# Proteome of unstimulated MARCKS-knockout immortalized mouse macrophages (1 to 214 of 4930)

MARCKS (myristoylated alanine-rich C-kinase substrate) is a protein anchored to the inner face of the plasma membrane that binds actin and phosphoinositides. It is phosphorylated by protein kinase C. Here the MARCKS gene was disrupted by CRISPR-Cas9 in immortalized mouse macrophages, and an unstimulated knockout clone was lysed whole and analysed by label-free mass spectrometry.

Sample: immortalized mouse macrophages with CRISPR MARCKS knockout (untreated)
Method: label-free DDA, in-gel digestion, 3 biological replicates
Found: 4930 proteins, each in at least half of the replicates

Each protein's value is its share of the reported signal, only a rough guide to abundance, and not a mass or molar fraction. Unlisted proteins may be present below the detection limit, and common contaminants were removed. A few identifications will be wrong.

Rank,Symbol,Protein id,Name,Amount (%)
1,H4c1,P62806,Histone H4,2.4
2,Nme1,P15532,Nucleoside diphosphate kinase A,2.3
3,Eef1a1,P10126,Elongation factor 1-alpha 1,1.9
4,Hspa8,P63017,Heat shock cognate 71 kDa protein,1.6
5,Rps3a,P97351,Small ribosomal subunit protein eS1,1.5
6,Hsp90ab1,P11499,Heat shock protein HSP 90-beta,1.4
7,H2ac20,Q64523,Histone H2A type 2-C,1.3
8,Pkm,P52480,Pyruvate kinase PKM,1.3
9,Gapdh,P16858,Glyceraldehyde-3-phosphate dehydrogenase,0.97
10,Qars1,Q8BML9,Glutamine--tRNA ligase,0.94
11,Lcp1,Q61233,Plastin-2,0.86
12,Aldoa,P05064,Fructose-bisphosphate aldolase A,0.69
13,Eno1,P17182,Alpha-enolase,0.68
14,Eef2,P58252,Elongation factor 2,0.68
15,Prdx1,P35700,Peroxiredoxin-1,0.66
16,Ldha,P06151,L-lactate dehydrogenase A chain,0.65
17,Hsp90b1,P08113,Endoplasmin,0.61
18,Myh9,Q8VDD5,Myosin-9,0.59
19,Hspd1,P63038,"60 kDa heat shock protein, mitochondrial",0.58
20,Tuba1c,P68373,Tubulin alpha-1C chain,0.54
21,Cct3,P80318,T-complex protein 1 subunit gamma,0.54
22,Ncl,P09405,Nucleolin,0.53
23,Vim,P20152,Vimentin,0.53
24,Eif4a1,P60843,Eukaryotic initiation factor 4A-I,0.51
25,Atp5f1a,Q03265,"ATP synthase F(1) complex subunit alpha, mitochondrial",0.51
26,Hspa5,P20029,Endoplasmic reticulum chaperone BiP,0.51
27,Pdia3,P27773,Protein disulfide-isomerase A3,0.49
28,Pgk1,P09411,Phosphoglycerate kinase 1,0.45
29,Atp5f1b,P56480,"ATP synthase F(1) complex catalytic subunit beta, mitochondrial",0.44
30,Plec,Q9QXS1,Plectin,0.42
31,Hsp90aa1,P07901,Heat shock protein HSP 90-alpha,0.42
32,Strap,Q9Z1Z2,Serine-threonine kinase receptor-associated protein,0.42
33,Tkt,P40142,Transketolase,0.39
34,Tubb4b,P68372,Tubulin beta-4B chain,0.39
35,Lgals3,P16110,Galectin-3,0.37
36,Tln1,P26039,Talin-1,0.33
37,Pgam1,Q9DBJ1,Phosphoglycerate mutase 1,0.33
38,Ppia,P17742,Peptidyl-prolyl cis-trans isomerase A,0.33
39,Cltc,Q68FD5,Clathrin heavy chain 1,0.33
40,Rps27a,P62983,Ubiquitin-ribosomal protein eS31 fusion protein,0.33
41,Rps9,Q6ZWN5,Small ribosomal subunit protein uS4,0.31
42,Cyrib,Q921M7,CYFIP-related Rac1 interactor B,0.31
43,Slc25a5,P51881,ADP/ATP translocase 2,0.3
44,Aldh2,P47738,"Aldehyde dehydrogenase, mitochondrial",0.3
45,Anxa5,P48036,Annexin A5,0.3
46,Fasn,P19096,Fatty acid synthase,0.29
47,Rps3,P62908,Small ribosomal subunit protein uS3,0.28
48,Cfl1,P18760,Cofilin-1,0.27
49,Rpl3,P27659,Large ribosomal subunit protein uL3,0.27
50,Phgdh,Q61753,D-3-phosphoglycerate dehydrogenase,0.26
51,Ftl1,P29391,Ferritin light chain 1,0.26
52,Pabpc1,P29341,Polyadenylate-binding protein 1,0.26
53,Pes1,Q9EQ61,Pescadillo homolog,0.25
54,Gpi,P06745,Glucose-6-phosphate isomerase,0.25
55,P4hb,P09103,Protein disulfide-isomerase,0.24
56,Hspa9,P38647,"Stress-70 protein, mitochondrial",0.24
57,Gcn1,E9PVA8,Stalled ribosome sensor GCN1,0.24
58,Flna,Q8BTM8,Filamin-A,0.24
59,Msn,P26041,Moesin,0.24
60,Rps2,P25444,Small ribosomal subunit protein uS5,0.23
61,Npc2,Q9Z0J0,NPC intracellular cholesterol transporter 2,0.23
62,Cct8,P42932,T-complex protein 1 subunit theta,0.23
63,Lmna,P48678,Prelamin-A/C,0.23
64,Dync1h1,Q9JHU4,Cytoplasmic dynein 1 heavy chain 1,0.22
65,Calr,P14211,Calreticulin,0.22
66,Ywhae,P62259,14-3-3 protein epsilon,0.22
67,Rps4x,P62702,Small ribosomal subunit protein eS4,0.22
68,Nme2,Q01768,Nucleoside diphosphate kinase B,0.22
69,Eef1g,Q9D8N0,Elongation factor 1-gamma,0.22
70,Rpn1,Q91YQ5,Dolichyl-diphosphooligosaccharide--protein glycosyltransferase subunit 1,0.21
71,Tpi1,P17751,Triosephosphate isomerase,0.21
72,Rpsa,P14206,Small ribosomal subunit protein uS2,0.21
73,Ipo5,Q8BKC5,Importin-5,0.21
74,Ran,P62827,GTP-binding nuclear protein Ran,0.2
75,H1-4,P43274,Histone H1.4,0.2
76,Mdh2,P08249,"Malate dehydrogenase, mitochondrial",0.2
77,Rpl4,Q9D8E6,Large ribosomal subunit protein uL4,0.19
78,Gdi2,Q61598,Rab GDP dissociation inhibitor beta,0.19
79,Pfn1,P62962,Profilin-1,0.19
80,Rplp0,P14869,Large ribosomal subunit protein uL10,0.19
81,Rack1,P68040,Small ribosomal subunit protein RACK1,0.19
82,Hnrnpa2b1,O88569,Heterogeneous nuclear ribonucleoproteins A2/B1,0.19
83,Pa2g4,P50580,Proliferation-associated protein 2G4,0.18
84,Vcp,Q01853,Transitional endoplasmic reticulum ATPase,0.18
85,Cct2,P80314,T-complex protein 1 subunit beta,0.18
86,Rpl6,P47911,Large ribosomal subunit protein eL6,0.18
87,Cct4,P80315,T-complex protein 1 subunit delta,0.18
88,Gsn,P13020,Gelsolin,0.18
89,Iqgap1,Q9JKF1,Ras GTPase-activating-like protein IQGAP1,0.18
90,Rps16,P14131,Small ribosomal subunit protein uS9,0.18
91,Npm1,Q61937,Nucleophosmin,0.17
92,Eif5a,P63242,Eukaryotic translation initiation factor 5A-1,0.17
93,Taldo1,Q93092,Transaldolase,0.17
94,Cct6a,P80317,T-complex protein 1 subunit zeta,0.17
95,Rpl7,P14148,Large ribosomal subunit protein uL30,0.17
96,Atic,Q9CWJ9,Bifunctional purine biosynthesis protein ATIC,0.17
97,Shmt2,Q9CZN7,"Serine hydroxymethyltransferase, mitochondrial",0.16
98,Atp6v1a,P50516,V-type proton ATPase catalytic subunit A,0.16
99,Rps18,P62270,Small ribosomal subunit protein uS13,0.16
100,Cct5,P80316,T-complex protein 1 subunit epsilon,0.16
101,Hnrnpa3,Q8BG05,Heterogeneous nuclear ribonucleoprotein A3,0.15
102,Hnrnpu,Q8VEK3,Heterogeneous nuclear ribonucleoprotein U,0.15
103,Rpl7a,P12970,Large ribosomal subunit protein eL8,0.15
104,Got2,P05202,"Aspartate aminotransferase, mitochondrial",0.15
105,Rpl27,P61358,Large ribosomal subunit protein eL27,0.15
106,Ddx5,Q61656,Probable ATP-dependent RNA helicase DDX5,0.15
107,Cap1,P40124,Adenylyl cyclase-associated protein 1,0.15
108,Cotl1,Q9CQI6,Coactosin-like protein,0.15
109,Hnrnpa1,P49312,Heterogeneous nuclear ribonucleoprotein A1,0.15
110,Fbl,P35550,rRNA 2'-O-methyltransferase fibrillarin,0.14
111,Phb2,O35129,Prohibitin-2,0.14
112,Rpl9,P51410,Large ribosomal subunit protein uL6,0.14
113,Arhgdia,Q99PT1,Rho GDP-dissociation inhibitor 1,0.14
114,Phb1,P67778,Prohibitin 1,0.14
115,Ctsd,P18242,Cathepsin D,0.14
116,Tcp1,P11983,T-complex protein 1 subunit alpha,0.14
117,Aco2,Q99KI0,"Aconitate hydratase, mitochondrial",0.14
118,Stip1,Q60864,Stress-induced-phosphoprotein 1,0.14
119,Mybbp1a,Q7TPV4,Myb-binding protein 1A,0.14
120,Akr1a1,Q9JII6,Aldo-keto reductase family 1 member A1,0.13
121,Capg,P24452,Macrophage-capping protein,0.13
122,Hspa4,Q61316,Heat shock 70 kDa protein 4,0.13
123,Tubb5,P99024,Tubulin beta-5 chain,0.13
124,Rps13,P62301,Small ribosomal subunit protein uS15,0.13
125,Kpnb1,P70168,Importin subunit beta-1,0.13
126,Psmc4,P54775,26S proteasome regulatory subunit 6B,0.13
127,Ahcy,P50247,Adenosylhomocysteinase,0.13
128,F13a1,Q8BH61,Coagulation factor XIII A chain,0.13
129,G6pdx,Q00612,Glucose-6-phosphate 1-dehydrogenase X,0.13
130,Canx,P35564,Calnexin,0.12
131,Snx2,Q9CWK8,Sorting nexin-2,0.12
132,Cct7,P80313,T-complex protein 1 subunit eta,0.12
133,Tti1,Q91V83,TELO2-interacting protein 1 homolog,0.12
134,Esd,Q9R0P3,S-formylglutathione hydrolase,0.12
135,Pgd,Q9DCD0,"6-phosphogluconate dehydrogenase, decarboxylating",0.12
136,Ywhaz,P63101,14-3-3 protein zeta/delta,0.12
137,Arpc2,Q9CVB6,Actin-related protein 2/3 complex subunit 2,0.12
138,Actn4,P57780,Alpha-actinin-4,0.12
139,Coro1a,O89053,Coronin-1A,0.12
140,Psat1,Q99K85,Phosphoserine aminotransferase,0.12
141,Ddx39b,Q9Z1N5,Spliceosome RNA helicase Ddx39b,0.12
142,Rpl18,P35980,Large ribosomal subunit protein eL18,0.12
143,Hnrnpl,Q8R081,Heterogeneous nuclear ribonucleoprotein L,0.12
144,Snd1,Q78PY7,Staphylococcal nuclease domain-containing protein 1,0.12
145,Wdhd1,P59328,WD repeat and HMG-box DNA-binding protein 1,0.12
146,Uba1,Q02053,Ubiquitin-like modifier-activating enzyme 1,0.12
147,Glud1,P26443,"Glutamate dehydrogenase 1, mitochondrial",0.11
148,Rpp30,O88796,Ribonuclease P protein subunit p30,0.11
149,Hspe1,Q64433,"10 kDa heat shock protein, mitochondrial",0.11
150,Dars1,Q922B2,"Aspartate--tRNA ligase, cytoplasmic",0.11
151,Hk2,O08528,Hexokinase-2,0.11
152,Pcna,P17918,Proliferating cell nuclear antigen,0.11
153,Eif3a,P23116,Eukaryotic translation initiation factor 3 subunit A,0.11
154,Rps8,P62242,Small ribosomal subunit protein eS8,0.11
155,Vdac2,Q60930,Non-selective voltage-gated ion channel VDAC2,0.11
156,Rps7,P62082,Small ribosomal subunit protein eS7,0.11
157,Rpl10a,P53026,Large ribosomal subunit protein uL1,0.11
158,Idh2,P54071,"Isocitrate dehydrogenase [NADP], mitochondrial",0.11
159,Rps19,Q9CZX8,Small ribosomal subunit protein eS19,0.11
160,St13,Q99L47,Hsc70-interacting protein,0.11
161,Lrpprc,Q6PB66,"Leucine-rich PPR motif-containing protein, mitochondrial",0.11
162,Tpm3,P21107,Tropomyosin alpha-3 chain,0.11
163,Blvra,Q9CY64,Biliverdin reductase A,0.11
164,Rars1,Q9D0I9,"Arginine--tRNA ligase, cytoplasmic",0.11
165,Fabp5,Q05816,Fatty acid-binding protein 5,0.11
166,Ddx3y,Q62095,ATP-dependent RNA helicase DDX3Y,0.1
167,Rpl13a,P19253,Large ribosomal subunit protein uL13,0.1
168,Rps11,P62281,Small ribosomal subunit protein uS17,0.1
169,Rps15a,P62245,Small ribosomal subunit protein uS8,0.1
170,Hnrnpm,Q9D0E1,Heterogeneous nuclear ribonucleoprotein M,0.1
171,Uap1l1,Q3TW96,UDP-N-acetylhexosamine pyrophosphorylase-like protein 1,0.1
172,Rps6ka1,P18653,Ribosomal protein S6 kinase alpha-1,0.1
173,Ptpn6,P29351,Tyrosine-protein phosphatase non-receptor type 6,0.1
174,Eprs1,Q8CGC7,Bifunctional glutamate/proline--tRNA ligase,0.098
175,Psmd11,Q8BG32,26S proteasome non-ATPase regulatory subunit 11,0.098
176,Rps25,P62852,Small ribosomal subunit protein eS25,0.097
177,Eif3b,Q8JZQ9,Eukaryotic translation initiation factor 3 subunit B,0.097
178,Got1,P05201,"Aspartate aminotransferase, cytoplasmic",0.096
179,Anxa2,P07356,Annexin A2,0.095
180,Atp1a1,Q8VDN2,Sodium/potassium-transporting ATPase subunit alpha-1,0.095
181,Wars1,P32921,"Tryptophan--tRNA ligase, cytoplasmic",0.095
182,Acly,Q91V92,ATP-citrate synthase,0.095
183,Atp6v1b2,P62814,"V-type proton ATPase subunit B, brain isoform",0.095
184,Akr1b1,P45376,Aldo-keto reductase family 1 member B1,0.094
185,Rpl5,P47962,Large ribosomal subunit protein uL18,0.094
186,Rpl12,P35979,Large ribosomal subunit protein uL11,0.093
187,Psmd2,Q8VDM4,26S proteasome non-ATPase regulatory subunit 2,0.092
188,Rps6,P62754,Small ribosomal subunit protein eS6,0.092
189,Set,Q9EQU5,Protein SET,0.091
190,Cad,B2RQC6,Multifunctional protein CAD,0.091
191,Cse1l,Q9ERK4,Exportin-2,0.091
192,Prkd3,Q8K1Y2,Serine/threonine-protein kinase D3,0.09
193,Psma7,Q9Z2U0,Proteasome subunit alpha type-7,0.09
194,Prdx6,O08709,Peroxiredoxin-6,0.09
195,Rpl14,Q9CR57,Large ribosomal subunit protein eL14,0.089
196,Vars1,Q9Z1Q9,Valine--tRNA ligase,0.089
197,Vdac1,Q60932,Non-selective voltage-gated ion channel VDAC1,0.089
198,Tagln2,Q9WVA4,Transgelin-2,0.088
199,Rps5,P97461,Small ribosomal subunit protein uS7,0.088
200,Tpt1,P63028,Translationally-controlled tumor protein,0.088
201,Mdh1,P14152,"Malate dehydrogenase, cytoplasmic",0.088
202,Sars1,P26638,"Serine--tRNA ligase, cytoplasmic",0.088
203,Rab7a,P51150,Ras-related protein Rab-7a,0.087
204,H1-2,P15864,Histone H1.2,0.087
205,Lmnb1,P14733,Lamin-B1,0.087
206,Ybx1,P62960,Y-box-binding protein 1,0.087
207,Flnb,Q80X90,Filamin-B,0.086
208,Arpc4,P59999,Actin-related protein 2/3 complex subunit 4,0.084
209,Rpl13,P47963,Large ribosomal subunit protein eL13,0.084
210,Ppp2r1a,Q76MZ3,Serine/threonine-protein phosphatase 2A 65 kDa regulatory subunit A alpha isoform,0.084
211,Atg7,Q9D906,Ubiquitin-like modifier-activating enzyme ATG7,0.084
212,Prpf8,Q99PV0,Pre-mRNA-processing-splicing factor 8,0.083
213,Tpd52l2,Q9CYZ2,Tumor protein D54,0.083
214,Hnrnpab,Q99020,Heterogeneous nuclear ribonucleoprotein A/B,0.083

The most abundant proteins are histones, translation factors, chaperones and glycolytic enzymes, together with the leukocyte actin-bundling protein plastin-2. The knockout line is a single clone, so small differences from the parental cells may reflect clonal variation.